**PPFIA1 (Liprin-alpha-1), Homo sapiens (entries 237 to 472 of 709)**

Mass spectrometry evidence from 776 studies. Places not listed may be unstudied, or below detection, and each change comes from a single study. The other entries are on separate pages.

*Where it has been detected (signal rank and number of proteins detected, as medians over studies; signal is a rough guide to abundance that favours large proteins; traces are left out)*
A1847 cells  rank 2200 of 4400 (1 study)
testis  rank 2600 of 5700 (1 study)
Capan-2 cells  rank 2400 of 4900 (1 study)
trophoblast stem cells  rank 2400 of 5200 (2 studies, 1100 to 3800)
iPSC-derived astrocytes  rank 2800 of 6800 (4 studies, 2600 to 3100)
induced pluripotent stem cells  rank 3000 of 7800 (13 studies, middle half 2300 to 3600)
A549 cells (Homo sapiens with Influenza A virus)  rank 2800 of 7100 (4 studies, 2400 to 4400)
ME-1 cells  rank 2600 of 5800 (1 study)
U937 cells  rank 2600 of 5800 (5 studies, 2000 to 3400)
HCT-15 cells  rank 2600 of 5900 (2 studies, 2100 to 3100)
brain  rank 2400 of 5100 (3 studies, 2000 to 2500)
WaGa cells (Homo sapiens with Merkel cell polyomavirus)  rank 2200 of 4200 (1 study)
hCMEC/D3 cells  rank 2500 of 5500 (2 studies, 1900 to 3100)
SiHa cells (Homo sapiens with Human papillomavirus type 16)  rank 2100 of 3900 (1 study)
frontal cortex  rank 2100 of 3700 (1 study)
T2 cells  rank 2300 of 4700 (1 study)
pancreatic cancer cells  rank 2900 of 7000 (2 studies, 2100 to 3600)
N/TERT-1 keratinocytes  rank 2800 of 6900 (1 study)
Calu-3 cells (Homo sapiens with Severe acute respiratory syndrome coronavirus 2)  rank 3000 of 7400 (3 studies, 2000 to 3500)
Mast97 cells  rank 3200 of 8700 (1 study)
GSC456 glioblastoma stem cells  rank 2900 of 7000 (1 study)
MIA PaCa-2 cells  rank 2800 of 6500 (6 studies, 1900 to 4000)
KCNR cells  rank 3200 of 8700 (1 study)
coronary artery smooth muscle cells  rank 2100 of 3600 (2 studies, 1900 to 2200)
parietal cortex  rank 2100 of 3700 (1 study)
NT2-D1 cells  rank 2400 of 4800 (1 study)
NCI-H292 cells  rank 2700 of 6000 (1 study)
myoblasts (Homo sapiens with Zika virus)  rank 2000 of 3300 (1 study)
dermal microvascular endothelial cells  rank 2800 of 6700 (2 studies, 2400 to 3300)
Jurkat cells  rank 2900 of 7100 (10 studies, middle half 2500 to 3400)
pancreatic tumor  rank 3200 of 8200 (2 studies, 3000 to 3400)
MCF10A cells  rank 3000 of 7300 (4 studies, 2000 to 4200)
THP-1 cells  rank 2700 of 6100 (7 studies, 1300 to 4400)
NB4 cells  rank 2700 of 6000 (1 study)
HFFF2 cells (Homo sapiens with Human betaherpesvirus 5)  rank 2900 of 6800 (1 study)
HL-60 cells  rank 2600 of 5700 (3 studies, 1500 to 3700)
myoblasts  rank 2000 of 3400 (1 study)
SW480 cells  rank 2900 of 6900 (7 studies, 1300 to 3900)
colon organoids  rank 2600 of 5400 (2 studies, 1800 to 3300)
cardiac fibroblasts  rank 2200 of 3900 (1 study)
A549 cells  rank 2800 of 6500 (21 studies, middle half 2100 to 3200)
EBC-1 cells  rank 3000 of 7100 (1 study)
iPSC-derived neuronal cells  rank 3100 of 7600 (1 study)
breast tumor  rank 2400 of 4500 (4 studies, 1300 to 3000)
IGROV1 cells  rank 2500 of 5200 (1 study)
U2OS cells  rank 3000 of 7400 (9 studies, middle half 2600 to 3900)
glioblastoma tumor  rank 2000 of 3100 (1 study)
hippocampus  rank 2400 of 4700 (2 studies, 2100 to 2700)
kidney tubules  rank 2500 of 5000 (1 study)
organotypic epidermis  rank 2900 of 6700 (1 study)
A549 cells (Homo sapiens with Influenza B virus)  rank 2600 of 5300 (1 study)
ERα-CALUX cells  rank 2400 of 4700 (1 study)
Ramos cells  rank 2900 of 6700 (2 studies, 2300 to 3600)
pericytes  rank 2900 of 6500 (1 study)
LM3 cells  rank 2600 of 5300 (1 study)
KM12SM cells  rank 2900 of 6700 (1 study)
H4 cells  rank 2600 of 5100 (1 study)
induced hepatocytes  rank 2700 of 5900 (1 study)
dermal fibroblasts  rank 2700 of 5700 (8 studies, middle half 2300 to 3200)
pericytes (Homo sapiens with Severe acute respiratory syndrome coronavirus 2)  rank 2900 of 6500 (1 study)
A375 cells  rank 2800 of 6100 (11 studies, middle half 2000 to 3100)
Panc 10.05 cells  rank 2700 of 5500 (1 study)
pericytes (Homo sapiens with Human immunodeficiency virus 1 with Severe acute respiratory syndrome coronavirus 2)  rank 2900 of 6500 (1 study)
OV231 cells  rank 3100 of 7200 (1 study)
CaOV3 cells  rank 2600 of 5000 (1 study)
OCI-AML2 cells  rank 2800 of 6100 (1 study)
medulla oblongata  rank 2000 of 2900 (1 study)
K562 cells  rank 3000 of 6900 (16 studies, middle half 2600 to 3900)
SK-N-BE(2) cells (Homo sapiens with Human alphaherpesvirus 3)  rank 2700 of 5600 (1 study)
craniopharyngioma  rank 2600 of 5300 (1 study)
oral squamous cell carcinoma  rank 2500 of 4600 (1 study)
HBEC3-KT cells  rank 2500 of 4600 (1 study)
monocyte-derived macrophages  rank 2800 of 5800 (5 studies, 2300 to 3600)
PeTa cells  rank 2200 of 3700 (1 study)
iPSC-derived microglia  rank 3000 of 6700 (2 studies, 2400 to 3500)
EA.hy926 cells  rank 3200 of 7900 (2 studies, 2800 to 3700)
HMC3 cells  rank 3300 of 8100 (2 studies, 2600 to 4000)
metastatic pancreatic ductal adenocarcinoma tumor  rank 3100 of 7000 (1 study)
colon goblet cells  rank 3000 of 6800 (1 study)
fibroblasts (Homo sapiens with human cytomegalovirus)  rank 3000 of 6600 (1 study)
DKFZ-BT40 cells  rank 2800 of 5600 (1 study)
OVSAHO cells  rank 2600 of 5000 (1 study)
92-1 cells  rank 2000 of 2900 (1 study)
iPSC-derived cardiomyocytes  rank 3000 of 6500 (3 studies, 2700 to 4000)
bone marrow mesenchymal progenitor cells  rank 2200 of 3500 (1 study)
low-grade serous ovarian cancer cells  rank 2200 of 3400 (1 study)
peripheral blood mononuclear cells  rank 2900 of 6300 (3 studies, 2700 to 4300)
1BR3-hTERT cells  rank 3200 of 7400 (1 study)
PC-3 cells  rank 3200 of 7200 (6 studies, 2200 to 4700)
MKL-1 cells (Homo sapiens with Merkel cell polyomavirus)  rank 2300 of 3900 (1 study)
prostate tumor orthograft (Homo sapiens with Mus musculus)  rank 2100 of 3100 (1 study)
HK-2 cells  rank 2500 of 4600 (2 studies, 2100 to 3000)
liver  rank 3000 of 6200 (4 studies, 2200 to 4400)
adrenal gland  rank 3100 of 6900 (2 studies, 2800 to 3500)
SH-SY5Y cells  rank 3400 of 8000 (10 studies, middle half 2900 to 4600)
lung microvascular endothelial cells  rank 2600 of 4600 (1 study)
HFF-1 cells  rank 2800 of 5400 (3 studies, 2200 to 3800)
breast  rank 3100 of 6600 (2 studies, 2500 to 3600)
macrophages  rank 2400 of 3900 (1 study)
SCC13 cells  rank 2500 of 4400 (1 study)
HEK293T cells (Homo sapiens with Severe acute respiratory syndrome coronavirus 2)  rank 2800 of 5200 (1 study)
colon cancer cells  rank 3000 of 6100 (1 study)
A549 cells (Homo sapiens with Human adenovirus C serotype 5)  rank 2900 of 5600 (1 study)
SW48 cells  rank 2200 of 3400 (1 study)
QH cells  rank 2300 of 3500 (1 study)
induced neurons  rank 3400 of 7600 (3 studies, 1600 to 4000)
DKFZ-BT66 cells  rank 2900 of 5700 (1 study)
transplanted colon organoids  rank 3200 of 6700 (1 study)
BE(2)-C cells  rank 3300 of 7400 (1 study)
brain microvascular endothelial cells  rank 2800 of 5300 (3 studies, 2100 to 3300)
hepatic progenitor cells  rank 2300 of 3400 (1 study)
OVCAR-3 cells  rank 3600 of 8700 (2 studies, 3000 to 4300)
kidney cortex  rank 3100 of 6200 (1 study)
keratinocytes  rank 2600 of 4400 (2 studies, 2300 to 2800)
MM.1S cells  rank 3300 of 6900 (4 studies, 1700 to 3600)
Calu-3 cells  rank 3400 of 7400 (2 studies, 3300 to 3400)
QBI-293 cells  rank 3300 of 7000 (1 study)
OCI-AML5 cells  rank 3000 of 5900 (1 study)
umbilical vein endothelial cells  rank 3100 of 6200 (2 studies, 2700 to 3500)
SCC61 cells  rank 2300 of 3300 (1 study)
iPSC-derived cortical neurons  rank 2900 of 5500 (2 studies, 1800 to 4100)
microglia  rank 3400 of 7200 (1 study)
endothelial cells  rank 2600 of 4300 (1 study)
DLD-1 cells  rank 3000 of 5600 (6 studies, 1100 to 3600)
MUTZ-3 cells  rank 2600 of 4200 (1 study)
dental pulp stem cells  rank 2600 of 4400 (1 study)
KURAMOCHI cells  rank 2900 of 5100 (1 study)
RCC4 cells  rank 3200 of 6300 (1 study)
blood neutrophils  rank 2700 of 4500 (3 studies, 2300 to 2900)
dermal lymphatic endothelial cells  rank 2800 of 4600 (1 study)
C-28/I2 cells  rank 2500 of 3800 (1 study)
SaOS-2 cells  rank 3400 of 7000 (1 study)
BT40 cells  rank 2800 of 4600 (1 study)
A375R cells  rank 3100 of 5600 (1 study)
SW1463 cells  rank 3800 of 8600 (1 study)
gingival fibroblasts (Homo sapiens with Human alphaherpesvirus 1)  rank 2900 of 5200 (1 study)
BeWo b30 cells  rank 2600 of 4000 (1 study)
CD34+ hematopoietic stem/progenitor cells  rank 3400 of 7000 (1 study)
UT-7 cells  rank 3100 of 5900 (1 study)
HAP1 cells  rank 3400 of 7100 (10 studies, middle half 3300 to 3700)
colorectal tumor  rank 3700 of 8000 (2 studies, 3100 to 4200)
bladder cancer cell lines  rank 2900 of 4900 (1 study)
HEL92.1.7 cells  rank 3100 of 5800 (1 study)
lung  rank 3900 of 8800 (3 studies, 940 to 4100)
cholangiocytes  rank 3600 of 7500 (1 study)
granulosa cells  rank 3000 of 5200 (2 studies, 2600 to 3400)
iPSC-derived cardiac cells  rank 3400 of 6800 (1 study)
fibroblasts (Homo sapiens with Human betaherpesvirus 5)  rank 3400 of 6900 (1 study)
THP-1 macrophages  rank 3000 of 5200 (6 studies, 420 to 3600)
prostate cancer cells  rank 3800 of 8400 (2 studies, 3600 to 4000)
D283 Med cells  rank 4100 of 9600 (1 study)
liver spheroids  rank 3200 of 5900 (1 study)
SK-N-BE(2) cells  rank 3400 of 6600 (2 studies, 2800 to 4000)
esophagus  rank 3200 of 5900 (2 studies, 3000 to 3500)
RPMI-8226 cells  rank 3300 of 6200 (2 studies, 2300 to 4200)
skin-derived mast cells  rank 2700 of 4100 (1 study)
HepG2 cells  rank 3700 of 7700 (13 studies, middle half 2800 to 4100)
temporal cortex  rank 3100 of 5300 (1 study)
Kasumi-1 cells  rank 2800 of 4500 (3 studies, 2000 to 3100)
MDA-MB-415 cells  rank 2700 of 4000 (1 study)
monocyte-derived mature dendritic cells  rank 2600 of 3800 (1 study)
SET-2 cells  rank 3300 of 5900 (1 study)
NIH:OVCAR-3 cells  rank 3000 of 4900 (1 study)
143B cells  rank 2900 of 4500 (1 study)
PLB-985 cells  rank 3300 of 5900 (1 study)
KG-1 cells  rank 3300 of 6000 (1 study)
H9 embryonic stem cells  rank 2900 of 4600 (1 study)
HFF-1 cells (Homo sapiens with Human betaherpesvirus 5)  rank 3000 of 5100 (1 study)
SK-MEL-147 cells  rank 3800 of 8000 (1 study)
skeletal muscle  rank 3100 of 5100 (1 study)
U1 cells (Homo sapiens with Human immunodeficiency virus 1)  rank 3500 of 6400 (1 study)
monocyte-derived mature dendritic cells (Homo sapiens with Human alphaherpesvirus 2)  rank 2700 of 3800 (1 study)
mature monocyte-derived dendritic cells (Homo sapiens with human herpesvirus 2)  rank 2700 of 3800 (1 study)
PL-21 cells  rank 3300 of 5700 (1 study)
iPSC-derived midbrain progenitor cells  rank 3500 of 6700 (1 study)
melanoma  rank 3700 of 7400 (2 studies, 3000 to 4500)
colon  rank 2800 of 4300 (1 study)
medulloblastoma tumor  rank 3900 of 8300 (1 study)
right atrium  rank 3100 of 5200 (1 study)
VL-17A cells  rank 3400 of 6100 (1 study)
HK-2 cells (Homo sapiens with Severe acute respiratory syndrome coronavirus 2)  rank 2900 of 4300 (1 study)
HPNE cells  rank 3100 of 4900 (1 study)
astrocytes  rank 3000 of 4800 (2 studies, 2700 to 3400)
SIG-M5 cells  rank 3400 of 5800 (1 study)
pluripotent stem cell-derived neurons  rank 2800 of 4100 (1 study)
head and neck squamous cell carcinoma tumor  rank 4200 of 9200 (1 study)
lung adenocarcinoma cells  rank 3700 of 7100 (2 studies, 2200 to 5300)
skin organoid epidermis  rank 3700 of 7100 (1 study)
cerebral cortex  rank 3300 of 5600 (3 studies, 2500 to 3700)
MFM223 and MDA-MB-231 cells  rank 3700 of 6900 (1 study)
HMy2.C1R cells  rank 3900 of 7700 (1 study)
NCI-H660 cells  rank 4300 of 9500 (1 study)
neutrophils  rank 3200 of 5000 (1 study)
coronary artery endothelial cells  rank 3100 of 4800 (2 studies)
SD-1 cells  rank 3400 of 5700 (1 study)
lung endothelial cells  rank 4200 of 8500 (1 study)
cardiac endothelial cells  rank 4100 of 8400 (1 study)
LS174T cells  rank 3100 of 4700 (2 studies, 2400 to 3800)
kidney endothelial cells  rank 4200 of 8500 (1 study)
EOL-1 cells  rank 3500 of 5900 (1 study)
pancreas  rank 3600 of 6400 (2 studies, 3300 to 3900)
MEG-01 cells  rank 3900 of 7300 (2 studies, 3700 to 4000)
AC16 cells  rank 3700 of 6500 (2 studies, 3600 to 3700)
colon mucosa  rank 3200 of 4900 (1 study)
sperm  rank 3200 of 5000 (3 studies, 1600 to 5400)
cerebral organoids  rank 3900 of 7200 (4 studies, 1300 to 4600)
Flp-In 293 cells  rank 4000 of 7700 (1 study)
hepatocytes  rank 3300 of 5200 (2 studies, 3100 to 3500)
BLM cells  rank 4000 of 7700 (1 study)
H1299 cells  rank 4000 of 7500 (2 studies, 3900 to 4100)
astrocytes (Homo sapiens with Severe acute respiratory syndrome coronavirus 2)  rank 3400 of 5600 (1 study)
N/TERT keratinocytes  rank 3200 of 4700 (1 study)
substantia nigra  rank 3400 of 5200 (1 study)
MOLM-13 cells  rank 3600 of 5800 (3 studies, 2300 to 4500)
lymphoma cell lines  rank 4400 of 9100 (1 study)
AML cells  rank 3600 of 6000 (3 studies, 1700 to 3900)
pancreatic islets  rank 3900 of 6900 (1 study)
blood outgrowth endothelial cells  rank 4300 of 8300 (1 study)
intestinal organoid monolayers (Homo sapiens with microbial community)  rank 3700 of 6300 (1 study)
JeKo-1 cells  rank 3500 of 5500 (1 study)
ML-2 cells  rank 3600 of 5800 (1 study)
exocrine pancreas parenchyma  rank 3600 of 5900 (1 study)
DU145 cells  rank 3700 of 6200 (2 studies, 3100 to 4300)
tumor pericytes  rank 3500 of 5600 (1 study)
H460 cells  rank 3800 of 6500 (1 study)
ovarian tumor  rank 4100 of 7300 (3 studies, 2400 to 4400)
cortical organoids  rank 3500 of 5400 (2 studies, 3100 to 3900)
T-REx-293 cells  rank 4500 of 8900 (1 study)
astrocytes (Homo sapiens with Human immunodeficiency virus 1 with Severe acute respiratory syndrome coronavirus 2)  rank 3600 of 5600 (1 study)
endothelial colony forming cells  rank 4400 of 8300 (1 study)
neural progenitor cells  rank 4200 of 7500 (2 studies, 3900 to 4500)
AGS cells  rank 3500 of 5300 (3 studies, 3400 to 4500)
HEK293 Flp-In cells  rank 4500 of 8400 (1 study)
skin tumor  rank 3900 of 6500 (1 study)
brain endothelial cells  rank 4500 of 8500 (1 study)
liver endothelial cells  rank 4500 of 8400 (1 study)